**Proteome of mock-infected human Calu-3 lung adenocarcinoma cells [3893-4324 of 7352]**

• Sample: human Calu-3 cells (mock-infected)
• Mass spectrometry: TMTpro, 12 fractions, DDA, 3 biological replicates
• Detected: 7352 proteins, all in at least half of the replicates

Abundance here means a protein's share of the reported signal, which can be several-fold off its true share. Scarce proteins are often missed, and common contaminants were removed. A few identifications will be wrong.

Rank	Gene	Name	Amount (ppm)
3893	STAT2	Signal transducer and activator of transcription 2	18
3894	ELP3	Elongator complex protein 3	18
3895	NUBP2	Cytosolic Fe-S cluster assembly factor NUBP2	18
3896	SEC24D	Protein transport protein Sec24D	18
3897	AQP5	Aquaporin-5	18
3898	MICALL1	MICAL-like protein 1	18
3899	NAA35	N-alpha-acetyltransferase 35, NatC auxiliary subunit	18
3900	SURF4	Surfeit locus protein 4	18
3901	RAD23A	UV excision repair protein RAD23 homolog A	18
3902	ACOX3	Peroxisomal acyl-coenzyme A oxidase 3	18
3903	PPOX	Protoporphyrinogen oxidase	18
3904	GATC	Glutamyl-tRNA(Gln) amidotransferase subunit C, mitochondrial	18
3905	EDEM3	ER degradation-enhancing alpha-mannosidase-like protein 3	18
3906	EXOC6	Exocyst complex component 6	18
3907	LTN1	E3 ubiquitin-protein ligase listerin	18
3908	RBMX2	RNA-binding motif protein, X-linked 2	18
3909	ATP8B1	Phospholipid-transporting ATPase IC	18
3910	LDLR	Low-density lipoprotein receptor	18
3911	MST1R	Macrophage-stimulating protein receptor	18
3912	ZCRB1	Zinc finger CCHC-type and RNA-binding motif-containing protein 1	18
3913	CNOT2	CCR4-NOT transcription complex subunit 2	18
3914	NEDD4L	E3 ubiquitin-protein ligase NEDD4-like	18
3915	PTPA	Serine/threonine-protein phosphatase 2A activator	18
3916	SYNRG	Synergin gamma	18
3917	ZNF512B	Zinc finger protein 512B	18
3918	RAB11B	Ras-related protein Rab-11B	18
3919	CWF19L2	CWF19-like protein 2	18
3920	ARHGAP26	Rho GTPase-activating protein 26	18
3921	SMC5	Structural maintenance of chromosomes protein 5	18
3922	STBD1	Starch-binding domain-containing protein 1	18
3923	MYO19	Unconventional myosin-XIX	18
3924	CLDN4	Claudin-4	18
3925	ATRAID	All-trans retinoic acid-induced differentiation factor	18
3926	SHPK	Sedoheptulokinase	18
3927	TPD52L1	Tumor protein D53	18
3928	ZNF622	Cytoplasmic 60S subunit biogenesis factor ZNF622	18
3929	UHRF2	E3 ubiquitin-protein ligase UHRF2	18
3930	LRIF1	Ligand-dependent nuclear receptor-interacting factor 1	18
3931	TRAPPC2L	Trafficking protein particle complex subunit 2-like protein	18
3932	MAX	Protein max	18
3933	UBXN7	UBX domain-containing protein 7	18
3934	ETV6	Transcription factor ETV6	18
3935	ADPRS	ADP-ribosylhydrolase ARH3	18
3936	TFCP2	Alpha-globin transcription factor CP2	18
3937	ATG3	Ubiquitin-like-conjugating enzyme ATG3	18
3938	AGPAT3	1-acyl-sn-glycerol-3-phosphate acyltransferase gamma	18
3939	RAPH1	Ras-associated and pleckstrin homology domains-containing protein 1	18
3940	MED27	Mediator of RNA polymerase II transcription subunit 27	18
3941	SNTB1	Beta-1-syntrophin	18
3942	FBXL18	F-box/LRR-repeat protein 18	18
3943	ZNF687	Zinc finger protein 687	18
3944	ZBTB7B	Zinc finger and BTB domain-containing protein 7B	18
3945	UBE2O	(E3-independent) E2 ubiquitin-conjugating enzyme	18
3946	CHD1L	Chromodomain-helicase-DNA-binding protein 1-like	18
3947	UPF2	Regulator of nonsense transcripts 2	18
3948	ZNF48	Zinc finger protein 48	18
3949	CIP2A	Protein CIP2A	18
3950	CPPED1	Serine/threonine-protein phosphatase CPPED1	18
3951	NSMCE1	Non-structural maintenance of chromosomes element 1 homolog	18
3952	DHX57	Putative ATP-dependent RNA helicase DHX57	18
3953	USP3	Ubiquitin carboxyl-terminal hydrolase 3	18
3954	PAFAH2	Platelet-activating factor acetylhydrolase 2, cytoplasmic	18
3955	UBQLN2	Ubiquilin-2	18
3956	NSD2	Histone-lysine N-methyltransferase NSD2	18
3957	MTG1	Mitochondrial ribosome-associated GTPase 1	18
3958	GUK1	Guanylate kinase	18
3959	AARSD1	Alanyl-tRNA editing protein Aarsd1	18
3960	SMYD5	Protein-lysine N-trimethyltransferase SMYD5	18
3961	SH3PXD2B	SH3 and PX domain-containing protein 2B	18
3962	MCEE	Methylmalonyl-CoA epimerase, mitochondrial	18
3963	IMPA1	Inositol monophosphatase 1	18
3964	FADS2	Acyl-CoA 6-desaturase	17
3965	PLEKHG3	Pleckstrin homology domain-containing family G member 3	17
3966	INPP4B	Inositol polyphosphate 4-phosphatase type II	17
3967	CMBL	Carboxymethylenebutenolidase homolog	17
3968	RASAL1	RasGAP-activating-like protein 1	17
3969	USP28	Ubiquitin carboxyl-terminal hydrolase 28	17
3970	HMBS	Porphobilinogen deaminase	17
3971	EHMT2	Histone-lysine N-methyltransferase EHMT2	17
3972	SLC20A2	Sodium-dependent phosphate transporter 2	17
3973	MAP4K5	Mitogen-activated protein kinase kinase kinase kinase 5	17
3974	KLC2	Kinesin light chain 2	17
3975	KIF3A	Kinesin-like protein KIF3A	17
3976	TACC3	Transforming acidic coiled-coil-containing protein 3	17
3977	BTAF1	TATA-binding protein-associated factor 172	17
3978	ZMYM4	Zinc finger MYM-type protein 4	17
3979	MAPK13	Mitogen-activated protein kinase 13	17
3980	TCEAL4	Transcription elongation factor A protein-like 4	17
3981	CMTM6	CKLF-like MARVEL transmembrane domain-containing protein 6	17
3982	IMPA2	Inositol monophosphatase 2	17
3983	UBR7	Putative E3 ubiquitin-protein ligase UBR7	17
3984	CBS	Cystathionine beta-synthase-like protein	17
3985	TMEM9	Proton-transporting V-type ATPase complex assembly regulator TMEM9	17
3986	FHOD1	FH1/FH2 domain-containing protein 1	17
3987	COG6	Conserved oligomeric Golgi complex subunit 6	17
3988	AKT2	RAC-beta serine/threonine-protein kinase	17
3989	GCLM	Glutamate--cysteine ligase regulatory subunit	17
3990	EIF2AK3	Eukaryotic translation initiation factor 2-alpha kinase 3	17
3991	MAP7D1	MAP7 domain-containing protein 1	17
3992	CERS6	Ceramide synthase 6	17
3993	TLK2	Serine/threonine-protein kinase tousled-like 2	17
3994	PARP4	Protein mono-ADP-ribosyltransferase PARP4	17
3995	TMEM230	Transmembrane protein 230	17
3996	RBFOX2	RNA binding protein fox-1 homolog 2	17
3997	PPP1R2	Protein phosphatase inhibitor 2	17
3998	FABP1	Fatty acid-binding protein, liver	17
3999	MOCS3	Adenylyltransferase and sulfurtransferase MOCS3	17
4000	TNFRSF12A	Tumor necrosis factor receptor superfamily member 12A	17
4001	NSRP1	Nuclear speckle splicing regulatory protein 1	17
4002	MIDEAS	Mitotic deacetylase-associated SANT domain protein	17
4003	NOL12	Nucleolar protein 12	17
4004	CNOT10	CCR4-NOT transcription complex subunit 10	17
4005	COQ3	Ubiquinone biosynthesis O-methyltransferase, mitochondrial	17
4006	HTT	Huntingtin	17
4007	TARBP2	RISC-loading complex subunit TARBP2	17
4008	DNAH2	Dynein axonemal heavy chain 2	17
4009	LMCD1	LIM and cysteine-rich domains protein 1	17
4010	TMEM68	DGAT1/2-independent enzyme synthesizing storage lipids	17
4011	ATPAF2	ATP synthase mitochondrial F1 complex assembly factor 2	17
4012	BUD13	BUD13 homolog	17
4013	RHOT1	Mitochondrial Rho GTPase 1	17
4014	HNF4A	Hepatocyte nuclear factor 4-alpha	17
4015	VANGL1	Vang-like protein 1	17
4016	PARP9	Protein mono-ADP-ribosyltransferase PARP9	17
4017	SFXN2	Sideroflexin-2	17
4018	TRIP6	Thyroid receptor-interacting protein 6	17
4019	COPS7B	COP9 signalosome complex subunit 7b	17
4020	WDR6	tRNA (34-2'-O)-methyltransferase regulator WDR6	17
4021	NFXL1	NF-X1-type zinc finger protein NFXL1	17
4022	SSH3	Protein phosphatase Slingshot homolog 3	17
4023	POP4	Ribonuclease P protein subunit p29	17
4024	EXT2	Exostosin-2	17
4025	MMTAG2	Multiple myeloma tumor-associated protein 2	17
4026	EFL1	Elongation factor-like GTPase 1	17
4027	DYNLT1	Dynein light chain Tctex-type 1	17
4028	ADI1	Acireductone dioxygenase	17
4029	QTRT2	Queuine tRNA-ribosyltransferase accessory subunit 2	17
4030	UBE2G2	Ubiquitin-conjugating enzyme E2 G2	17
4031	HOOK3	Protein Hook homolog 3	17
4032	ZDHHC13	Palmitoyltransferase ZDHHC13	17
4033	SLC17A5	Sialin	17
4034	YIPF6	Protein YIPF6	17
4035	L1CAM	Neural cell adhesion molecule L1	17
4036	TAF6L	TAF6-like RNA polymerase II p300/CBP-associated factor-associated factor 65 kDa subunit 6L	17
4037	RAI1	Retinoic acid-induced protein 1	17
4038	PTTG1IP	Pituitary tumor-transforming gene 1 protein-interacting protein	17
4039	ANAPC5	Anaphase-promoting complex subunit 5	17
4040	ENOPH1	Enolase-phosphatase E1	17
4041	ORMDL3	ORM1-like protein 3	17
4042	INTS10	Integrator complex subunit 10	17
4043	MCRIP1	Mapk-regulated corepressor-interacting protein 1	17
4044	HOOK2	Protein Hook homolog 2	17
4045	SIPA1L3	Signal-induced proliferation-associated 1-like protein 3	17
4046	ATRN	Attractin	17
4047	KANK1	KN motif and ankyrin repeat domain-containing protein 1	17
4048	ANKRD54	Ankyrin repeat domain-containing protein 54	17
4049	ADGRE5	Adhesion G protein-coupled receptor E5	16
4050	HGH1	Protein HGH1 homolog	16
4051	KAT6A	Histone acetyltransferase KAT6A	16
4052	SUDS3	Sin3 histone deacetylase corepressor complex component SDS3	16
4053	RAF1	RAF proto-oncogene serine/threonine-protein kinase	16
4054	PFDN4	Prefoldin subunit 4	16
4055	PARP12	Protein mono-ADP-ribosyltransferase PARP12	16
4056	GTF2A2	Transcription initiation factor IIA subunit 2	16
4057	FAM20B	Glycosaminoglycan xylosylkinase	16
4058	PRTFDC1	Phosphoribosyltransferase domain-containing protein 1	16
4059	CROCC	Rootletin	16
4060	ACTR10	Actin-related protein 10	16
4061	POLG	DNA polymerase subunit gamma-1	16
4062	SHROOM2	Protein Shroom2	16
4063	LMBRD1	Lysosomal cobalamin transport escort protein LMBD1	16
4064	PLIN2	Perilipin-2	16
4065	TM7SF2	Delta(14)-sterol reductase TM7SF2	16
4066	TTK	Dual specificity protein kinase TTK	16
4067	TMSB4X	Thymosin beta-4	16
4068	ANAPC2	Anaphase-promoting complex subunit 2	16
4069	APPL1	DCC-interacting protein 13-alpha	16
4070	GJA1	Gap junction alpha-1 protein	16
4071	GABPA	GA-binding protein alpha chain	16
4072	NFYA	Nuclear transcription factor Y subunit alpha	16
4073	B3GAT3	Galactosylgalactosylxylosylprotein 3-beta-glucuronosyltransferase 3	16
4074	CNOT11	CCR4-NOT transcription complex subunit 11	16
4075	RNF149	E3 ubiquitin-protein ligase RNF149	16
4076	GNE	Bifunctional UDP-N-acetylglucosamine 2-epimerase/N-acetylmannosamine kinase	16
4077	OSBPL2	Oxysterol-binding protein-related protein 2	16
4078	ECSIT	Evolutionarily conserved signaling intermediate in Toll pathway, mitochondrial	16
4079	HIRA	Protein HIRA	16
4080	CCDC97	Coiled-coil domain-containing protein 97	16
4081	SAMD9	Sterile alpha motif domain-containing protein 9	16
4082	INPP5K	Inositol polyphosphate 5-phosphatase K	16
4083	NUDT16	U8 snoRNA-decapping enzyme	16
4084	AFF4	AF4/FMR2 family member 4	16
4085	SNX9	Sorting nexin-9	16
4086	CAV2	Caveolin-2	16
4087	MAN1A1	Mannosyl-oligosaccharide 1,2-alpha-mannosidase IA	16
4088	TUBA1A	Tubulin alpha-1A chain	16
4089	CASP8	Caspase-8	16
4090	TBC1D8	TBC1 domain family member 8	16
4091	SP3	Transcription factor Sp3	16
4092	ARHGDIB	Rho GDP-dissociation inhibitor 2	16
4093	TTC7A	Tetratricopeptide repeat protein 7A	16
4094	TBL1X	F-box-like/WD repeat-containing protein TBL1X	16
4095	FAT1	Protocadherin Fat 1	16
4096	NUDCD3	NudC domain-containing protein 3	16
4097	TNPO2	Transportin-2	16
4098	NUDT1	Oxidized purine nucleoside triphosphate hydrolase	16
4099	OSTF1	Osteoclast-stimulating factor 1	16
4100	CHMP4A	Charged multivesicular body protein 4a	16
4101	CREBBP	CREB-binding protein	16
4102	MAP1LC3B	Microtubule-associated protein 1 light chain 3 beta	16
4103	MINPP1	Multiple inositol polyphosphate phosphatase 1	16
4104	ATG9A	Autophagy-related protein 9A	16
4105	NCAM1	Neural cell adhesion molecule 1	16
4106	PATL1	Protein PAT1 homolog 1	16
4107	MYORG	Myogenesis-regulating glycosidase	16
4108	ARG1	Arginase-1	16
4109	PTER	N-acetyltaurine hydrolase	16
4110	BRD1	Bromodomain-containing protein 1	16
4111	TBC1D13	TBC1 domain family member 13	16
4112	GRB10	Growth factor receptor-bound protein 10	16
4113	DHX34	Probable ATP-dependent RNA helicase DHX34	16
4114	RTCA	RNA 3'-terminal phosphate cyclase	16
4115	SLC30A5	Proton-coupled zinc antiporter SLC30A5	16
4116	CTSV	Cathepsin L2	16
4117	DNAJC21	DnaJ homolog subfamily C member 21	16
4118	NRAS	GTPase NRas	16
4119	COPS8	COP9 signalosome complex subunit 8	16
4120	BECN1	Beclin-1	16
4121	OGFOD3	2-oxoglutarate and iron-dependent oxygenase domain-containing protein 3	16
4122	ERI1	3'-5' exoribonuclease 1	16
4123	AIF1L	Allograft inflammatory factor 1-like	16
4124	NABP2	SOSS complex subunit B1	16
4125	MRS2	Magnesium transporter MRS2 homolog, mitochondrial	16
4126	SP1	Transcription factor Sp1	16
4127	NUB1	NEDD8 ultimate buster 1	16
4128	BBX	HMG box transcription factor BBX	16
4129	MPHOSPH6	M-phase phosphoprotein 6	16
4130	MGME1	Mitochondrial genome maintenance exonuclease 1	15
4131	PRPF39	Pre-mRNA-processing factor 39	15
4132	CCZ1B	Vacuolar fusion protein CCZ1 homolog B	15
4133	RNASEH2B	Ribonuclease H2 subunit B	15
4134	OPLAH	5-oxoprolinase	15
4135	TTC9C	Tetratricopeptide repeat protein 9C	15
4136	UBE2S	Ubiquitin-conjugating enzyme E2 S	15
4137	GINS2	DNA replication complex GINS protein PSF2	15
4138	NUF2	Kinetochore protein Nuf2	15
4139	CBX8	Chromobox protein homolog 8	15
4140	TENT4B	Terminal nucleotidyltransferase 4B	15
4141	PPP1R21	Protein phosphatase 1 regulatory subunit 21	15
4142	MCUB	Calcium uniporter regulatory subunit MCUb, mitochondrial	15
4143	GMPR2	GMP reductase 2	15
4144	RUFY1	RUN and FYVE domain-containing protein 1	15
4145	FAM91A1	Protein FAM91A1	15
4146	RPUSD4	Pseudouridylate synthase RPUSD4, mitochondrial	15
4147	PELO	Protein pelota homolog	15
4148	ABCB10	ATP-binding cassette sub-family B member 10, mitochondrial	15
4149	PPIE	Peptidyl-prolyl cis-trans isomerase E	15
4150	KIF5A	Kinesin heavy chain isoform 5A	15
4151	ANKS1A	Ankyrin repeat and SAM domain-containing protein 1A	15
4152	DDA1	DET1- and DDB1-associated protein 1	15
4153	TRIM26	Tripartite motif-containing protein 26	15
4154	TSSC4	U5 small nuclear ribonucleoprotein TSSC4	15
4155	SPAG7	Sperm-associated antigen 7	15
4156	NUDT3	Diphosphoinositol polyphosphate phosphohydrolase 1	15
4157	PSEN1	Presenilin-1	15
4158	LYRM7	Complex III assembly factor LYRM7	15
4159	PDZD8	PDZ domain-containing protein 8	15
4160	CMIP	C-Maf-inducing protein	15
4161	CKMT1A	Creatine kinase U-type, mitochondrial	15
4162	RHOF	Rho-related GTP-binding protein RhoF	15
4163	CHMP6	Charged multivesicular body protein 6	15
4164	UBE2Q1	Ubiquitin-conjugating enzyme E2 Q1	15
4165	FKBP15	FK506-binding protein 15	15
4166	TAOK3	Serine/threonine-protein kinase TAO3	15
4167	PCLAF	PCNA-associated factor	15
4168	PNISR	Arginine/serine-rich protein PNISR	15
4169	EXOSC4	Exosome complex component RRP41	15
4170	TP53I3	Quinone oxidoreductase PIG3	15
4171	HPS6	BLOC-2 complex member HPS6	15
4172	PPP4R3B	Serine/threonine-protein phosphatase 4 regulatory subunit 3B	15
4173	NSUN4	5-cytosine rRNA methyltransferase NSUN4	15
4174	FTH1	Ferritin heavy chain	15
4175	ABT1	Activator of basal transcription 1	15
4176	MED4	Mediator of RNA polymerase II transcription subunit 4	15
4177	PPP1R9A	Neurabin-1	15
4178	SLC9A7	Sodium/hydrogen exchanger 7	15
4179	UTP23	rRNA-processing protein UTP23 homolog	15
4180	SNX17	Sorting nexin-17	15
4181	CDK4	Cyclin-dependent kinase 4	15
4182	CAMLG	Guided entry of tail-anchored proteins factor CAMLG	15
4183	GCC1	GRIP and coiled-coil domain-containing protein 1	15
4184	ARL5B	ADP-ribosylation factor-like protein 5B	15
4185	CLSTN1	Calsyntenin-1	15
4186	ADGRG6	Adhesion G-protein coupled receptor G6	15
4187	PARL	Presenilin-associated rhomboid-like protein, mitochondrial	15
4188	SP110	Sp110 nuclear body protein	15
4189	SRCIN1	SRC kinase signaling inhibitor 1	15
4190	C1D	Nuclear nucleic acid-binding protein C1D	15
4191	WWC1	Protein KIBRA	15
4192	TMEM30B	Cell cycle control protein 50B	15
4193	GAN	Gigaxonin	15
4194	TMEM263	Transmembrane protein 263	15
4195	EPN2	Epsin-2	15
4196	AP1S2	AP-1 complex subunit sigma-2	15
4197	SS18L1	Calcium-responsive transactivator	15
4198	CASC3	Protein CASC3	15
4199	HIF1AN	Hypoxia-inducible factor 1-alpha inhibitor	15
4200	LPCAT2	Lysophosphatidylcholine acyltransferase 2	15
4201	RPL26L1	Ribosomal protein uL24-like	15
4202	FOXK2	Forkhead box protein K2	15
4203	CPS1	Carbamoyl-phosphate synthase [ammonia], mitochondrial	15
4204	ALG8	Dolichyl pyrophosphate Glc1Man9GlcNAc2 alpha-1,3-glucosyltransferase	15
4205	POMK	Protein O-mannose kinase	15
4206	ABLIM3	Actin-binding LIM protein 3	15
4207	PANX1	Pannexin-1	15
4208	ANKRD17	Ankyrin repeat domain-containing protein 17	15
4209	NDUFS7	NADH dehydrogenase [ubiquinone] iron-sulfur protein 7, mitochondrial	15
4210	OGA	Protein O-GlcNAcase	15
4211	SNX4	Sorting nexin-4	14
4212	ENY2	Transcription and mRNA export factor ENY2	14
4213	TMX4	Thioredoxin-related transmembrane protein 4	14
4214	TIMP2	Metalloproteinase inhibitor 2	14
4215	ZC3H7B	Zinc finger CCCH domain-containing protein 7B	14
4216	BAG4	BAG family molecular chaperone regulator 4	14
4217	TK2	Thymidine kinase 2, mitochondrial	14
4218	NPM3	Nucleoplasmin-3	14
4219	POLA2	DNA polymerase alpha subunit B	14
4220	DUSP12	Dual specificity protein phosphatase 12	14
4221	ARID3B	AT-rich interactive domain-containing protein 3B	14
4222	MED12	Mediator of RNA polymerase II transcription subunit 12	14
4223	INTS7	Integrator complex subunit 7	14
4224	GNAQ	Guanine nucleotide-binding protein G(q) subunit alpha	14
4225	PEA15	Astrocytic phosphoprotein PEA-15	14
4226	MBD4	Methyl-CpG-binding domain protein 4	14
4227	MAP2K4	Dual specificity mitogen-activated protein kinase kinase 4	14
4228	RAB24	Ras-related protein Rab-24	14
4229	PUM2	Pumilio homolog 2	14
4230	MFSD10	Major facilitator superfamily domain-containing protein 10	14
4231	HSPA2	Heat shock-related 70 kDa protein 2	14
4232	CFDP1	Craniofacial development protein 1	14
4233	JMJD1C	Probable JmjC domain-containing histone demethylation protein 2C	14
4234	P2RX4	P2X purinoceptor 4	14
4235	ZNF24	Zinc finger protein 24	14
4236	GNAI1	Guanine nucleotide-binding protein G(i) subunit alpha-1	14
4237	DCTN3	Dynactin subunit 3	14
4238	TMEM186	Transmembrane protein 186	14
4239	SPIN1	Spindlin-1	14
4240	RAB6C	Ras-related protein Rab-6C	14
4241	CYHR1	Cysteine and histidine-rich protein 1	14
4242	ERI3	ERI1 exoribonuclease 3	14
4243	COMMD4	COMM domain-containing protein 4	14
4244	CKAP2	Cytoskeleton-associated protein 2	14
4245	NCK2	Cytoplasmic protein NCK2	14
4246	DR1	Protein Dr1	14
4247	COPS7A	COP9 signalosome complex subunit 7a	14
4248	RNASEH2A	Ribonuclease H2 subunit A	14
4249	PARS2	Probable proline--tRNA ligase, mitochondrial	14
4250	AZGP1	Zinc-alpha-2-glycoprotein	14
4251	SFXN4	Sideroflexin-4	14
4252	NECTIN3	Nectin-3	14
4253	OTUD4	OTU domain-containing protein 4	14
4254	NEPRO	Nucleolus and neural progenitor protein	14
4255	MEAK7	MTOR-associated protein MEAK7	14
4256	IREB2	Iron-responsive element-binding protein 2	14
4257	NMES1	Normal mucosa of esophagus-specific gene 1 protein	14
4258	WAC	WW domain-containing adapter protein with coiled-coil	14
4259	CIAO2A	Cytosolic iron-sulfur assembly component 2A	14
4260	TRMT2A	tRNA (uracil-5-)-methyltransferase homolog A	14
4261	NAALAD2	N-acetylated-alpha-linked acidic dipeptidase 2	14
4262	USP19	Ubiquitin carboxyl-terminal hydrolase 19	14
4263	AP1G2	AP-1 complex subunit gamma-like 2	14
4264	NRBF2	Nuclear receptor-binding factor 2	14
4265	ELOVL5	Very long chain fatty acid elongase 5	14
4266	CTPS2	CTP synthase 2	14
4267	PMEPA1	Protein TMEPAI	14
4268	PCSK9	Proprotein convertase subtilisin/kexin type 9	14
4269	MGAT5	Alpha-1,6-mannosylglycoprotein 6-beta-N-acetylglucosaminyltransferase A	14
4270	CUSTOS	Protein CUSTOS	14
4271	LRRFIP2	Leucine-rich repeat flightless-interacting protein 2	14
4272	MGMT	Methylated-DNA--protein-cysteine methyltransferase	14
4273	RBPMS	RNA-binding protein with multiple splicing	14
4274	TRAPPC6B	Trafficking protein particle complex subunit 6B	14
4275	GPR107	Protein GPR107	14
4276	SLC38A9	Neutral amino acid transporter 9	14
4277	ARB2A	Cotranscriptional regulator ARB2A	14
4278	KIF14	Kinesin-like protein KIF14	14
4279	MT-ND5	NADH-ubiquinone oxidoreductase chain 5	14
4280	NME4	Nucleoside diphosphate kinase, mitochondrial	14
4281	ASCC1	Activating signal cointegrator 1 complex subunit 1	14
4282	TONSL	Tonsoku-like protein	14
4283	CLIC3	Chloride intracellular channel protein 3	14
4284	PDCD2L	Programmed cell death protein 2-like	14
4285	L1RE1	LINE-1 retrotransposable element ORF1 protein	14
4286	RIPK1	Receptor-interacting serine/threonine-protein kinase 1	14
4287	POU2F1	POU domain, class 2, transcription factor 1	14
4288	TPRG1L	Tumor protein p63-regulated gene 1-like protein	14
4289	NAV2	Neuron navigator 2	14
4290	CCNH	Cyclin-H	14
4291	DKK1	Dickkopf-related protein 1	14
4292	PRCC	Proline-rich protein PRCC	14
4293	DHX35	Probable ATP-dependent RNA helicase DHX35	14
4294	ANKRD40	Ankyrin repeat domain-containing protein 40	14
4295	METTL15	12S rRNA N(4)-cytidine methyltransferase METTL15	14
4296	TASOR2	Protein TASOR 2	14
4297	PIGO	GPI ethanolamine phosphate transferase 3, catalytic subunit	14
4298	VEZF1	Vascular endothelial zinc finger 1	14
4299	VRK3	Serine/threonine-protein kinase VRK3	13
4300	TBC1D5	TBC1 domain family member 5	13
4301	EPS8L1	Epidermal growth factor receptor kinase substrate 8-like protein 1	13
4302	CCS	Copper chaperone for superoxide dismutase	13
4303	RALBP1	RalA-binding protein 1	13
4304	CREB1	Cyclic AMP-responsive element-binding protein 1	13
4305	DNPH1	5-hydroxymethyl-dUMP N-hydrolase	13
4306	EZH2	Histone-lysine N-methyltransferase EZH2	13
4307	B3GALT5	Beta-1,3-galactosyltransferase 5	13
4308	GCAT	2-amino-3-ketobutyrate coenzyme A ligase, mitochondrial	13
4309	PPP1R3D	Protein phosphatase 1 regulatory subunit 3D	13
4310	SLC12A4	Solute carrier family 12 member 4	13
4311	LTV1	Protein LTV1 homolog	13
4312	PIP5K1A	Phosphatidylinositol 4-phosphate 5-kinase type-1 alpha	13
4313	FNTA	Protein farnesyltransferase/geranylgeranyltransferase type-1 subunit alpha	13
4314	AFG2A	ATPase family gene 2 protein homolog A	13
4315	PTPN14	Tyrosine-protein phosphatase non-receptor type 14	13
4316	NACC1	Nucleus accumbens-associated protein 1	13
4317	ZNF30	Zinc finger protein 30	13
4318	SIGMAR1	Sigma non-opioid intracellular receptor 1	13
4319	PPIL3	Peptidyl-prolyl cis-trans isomerase-like 3	13
4320	MTIF3	Translation initiation factor IF-3, mitochondrial	13
4321	TNFRSF21	Tumor necrosis factor receptor superfamily member 21	13
4322	SIPA1L1	Signal-induced proliferation-associated 1-like protein 1	13
4323	UEVLD	Ubiquitin-conjugating enzyme E2 variant 3	13
4324	ABRAXAS2	BRISC complex subunit Abraxas 2	13